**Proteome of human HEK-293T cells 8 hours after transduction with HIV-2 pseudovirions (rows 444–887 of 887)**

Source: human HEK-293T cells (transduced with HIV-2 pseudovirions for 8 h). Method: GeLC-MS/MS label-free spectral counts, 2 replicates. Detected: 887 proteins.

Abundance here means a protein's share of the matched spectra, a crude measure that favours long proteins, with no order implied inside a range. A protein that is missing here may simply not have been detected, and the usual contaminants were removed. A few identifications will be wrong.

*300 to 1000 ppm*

  ACTN1
  ADD1
  ADRM1
  ADSL
  ADSS2
  AGK
  AIFM1
  AMPD2
  AP3D1
  APEH
  ATP2A2
  ATP6V1E1
  ATP6V1G1
  ATXN2L
  BCAS2
  BOP1
  BYSL
  CBR1
  CCDC86
  CDC42
  CENPV
  CHTOP
  CNOT1
  CNPY2
  COPG1
  CORO1B
  CROCC
  CS
  CTNNB1
  CTTN
  DAZAP1
  DBNL
  DCTN1
  DDB1
  DDX56
  DNAJA1
  DNAJB1
  DSG2
  DYNC1I2
  DYNC1LI1
  EIF3G
  EIF4B
  EIF4G2
  EPB41L2
  FAF2
  FH
  FLNC
  FMR1
  FUBP3
  GADD45GIP1
  GATAD2A
  GDI1
  GDI2
  GNL3
  GRPEL1
  GSTP1
  H1-10
  HAX1
  HGS
  HINT1
  HNRNPUL2
  HPRT1
  HSD17B10
  HSPH1
  IK
  IRS4
  LAP3
  LETM1
  MAPK1
  MAPRE1
  MARS1
  MCM2
  MCM6
  MKI67
  MPST
  NCAPD2
  NDUFS1
  NKRF
  NUP155
  PAK2
  PDLIM1
  PELP1
  PGD
  PNN
  POLR1A
  PPM1G
  PRPF19
  PRPF3
  PRPF40A
  PRPF6
  PRPF8
  PRRC2A
  PSMB6
  PSMC1
  PSMD1
  RBM25
  RBM39
  RCC1
  RPL21
  RPL34
  RPL9
  RPLP0
  RPN1
  RPS21
  RRP12
  RRP1B
  SARS1
  SEC22B
  SEPTIN2
  SEPTIN6
  SEPTIN7
  SEPTIN9
  SET
  SF3A2
  SF3B3
  SGTA
  SH3GL1
  SLK
  SMARCA4
  SNRPD3
  SNRPN
  SRSF7
  SUGT1
  SUPT6H
  SYNCRIP
  TBCA
  TBCB
  TFRC
  TIMM50
  TNPO1
  TPM3
  TRA2B
  TRAP1
  TTN
  TUFM
  U2SURP
  UBTF
  UCHL1
  UPF1
  VAPB
  XPO1
  XPO5
  YLPM1
  YWHAG

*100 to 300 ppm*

  ACACA
  ACAT2
  ACP1
  ACTR1A
  ADO
  AFDN
  AKR7A2
  ALDH18A1
  ALDH9A1
  ALYREF
  ANKHD1
  ANKRD17
  ANXA1
  ARCN1
  ARID1A
  ARPC3
  ASS1
  ATG3
  ATP5PO
  ATP6V1A
  BAG6
  BAX
  BAZ1B
  BCAP31
  BRD2
  BRIX1
  BSG
  C8orf33
  CCAR2
  CCDC47
  CDC5L
  CFL2
  CHCHD3
  CHORDC1
  CIRBP
  CLPP
  CLUH
  CNBP
  COLGALT1
  COPA
  COPB2
  COPZ1
  COX5A
  COX5B
  CPNE3
  CPSF2
  CPSF7
  CTNND1
  DCTN2
  DDX46
  DDX52
  DDX54
  DLAT
  DLST
  DNAJC8
  DPF2
  DRG1
  DSP
  EEA1
  EFTUD2
  EIF2B4
  EIF3B
  EIF3D
  EIF3I
  EIF3J
  EIF4H
  ELAC2
  EPS15L1
  ESYT1
  ETFA
  EXOSC1
  EXOSC10
  FABP5
  FAM207A
  FAM50A
  FARSB
  FBL
  FLII
  FOXK1
  GAPVD1
  GCN1
  GEMIN5
  GFM1
  GLUD1
  GLUL
  GMPS
  GNB2
  GOT2
  GPI
  GRIPAP1
  GTPBP4
  HDDC2
  HK2
  HMBS
  HMGB3
  HNRNPH3
  HSPE1
  HYOU1
  IGF2BP3
  IPO7
  IQGAP1
  ISYNA1
  KLC2
  LSM12
  LTV1
  LUC7L3
  MACF1
  MAD1L1
  MAPK3
  MAT2A
  MCM7
  MCMBP
  MRI1
  MRPL45
  MRPS18B
  MTREX
  NAP1L4
  NCAPH
  NDRG1
  NDUFAF2
  NDUFB10
  NMT1
  NOC2L
  NOC3L
  NOL6
  NOP16
  NOP2
  NOP53
  NSFL1C
  NUP214
  NUP98
  OTUD6B
  PAFAH1B3
  PDCD11
  PDE12
  PES1
  PFDN2
  PGP
  PHB2
  PITPNB
  PITRM1
  PKN2
  PLIN3
  PNO1
  PNPT1
  PPA1
  PPP2CA
  PPP5C
  PQBP1
  PRCC
  PRKAR2A
  PRPF4
  PSAT1
  PSMA2
  PSMA6
  PSMC4
  PSMC5
  PSMC6
  PSMD11
  PSMD9
  PSPC1
  PYCR1
  PYCR2
  PYCR3
  RAC1
  RACK1
  RALY
  RANBP2
  RBM26
  RBM28
  RBM34
  RBM42
  RIF1
  RNF114
  RNF40
  RPE
  RPF2
  RPL10
  RPL13A
  RPL15
  RPL30
  RPL35A
  RPL37
  RPL7L1
  RPRD1A
  RPS2
  RPS23
  RPS24
  RPS29
  RPS9
  SAFB2
  SART3
  SDHA
  SEC13
  SEC31A
  SERBP1
  SH3GLB1
  SLC3A2
  SMARCA5
  SMARCC1
  SMC4
  SMN1
  SNX2
  SON
  SPECC1L
  SPTBN2
  SRCAP
  SRM
  SRPRB
  SRRM1
  SRSF5
  SSRP1
  STAU1
  STUB1
  STXBP2
  SUB1
  SURF6
  TAGLN2
  TBC1D4
  TCEA1
  TCOF1
  THOC1
  TMPO
  TOMM22
  TOMM70
  TP53BP1
  TRIP6
  TTC1
  TXLNA
  UBAP2L
  UBE2N
  UBE2S
  UBE2V2
  UBR4
  UCHL3
  UHRF1
  UNC45A
  USP39
  USP9X
  UTP20
  UTP3
  VBP1
  VDAC1
  VDAC2
  WTAP
  YBX3
  ZC3H11A
  ZNRD2
  ZPR1

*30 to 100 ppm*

  ABT1
  AHSA1
  AK1
  ALDH1B1
  ARPC4
  ATP5PD
  ATP6V1B2
  BMS1
  CAP1
  CD2BP2
  CNN3
  DCTPP1
  DDX42
  DHFR
  ECI1
  EP400
  GGA1
  GTF2F1
  HECTD1
  KPNA1
  LIMD1
  LMNB2
  MCM5
  MPHOSPH10
  MTHFD2
  NEB
  NELFE
  NOP14
  OCIAD1
  PALLD
  PGAM5
  PICALM
  PIGR
  POLR2B
  PRDX2
  PRRC2C
  RPAP3
  RPLP2
  RPS13
  SPAG9
  TNKS1BP1
  TRA2A
  TSC2
  TST
  UBE2O
  UTRN
  WBP11
  XRCC1
  ZCCHC8
  ZMYM3
  ZNF207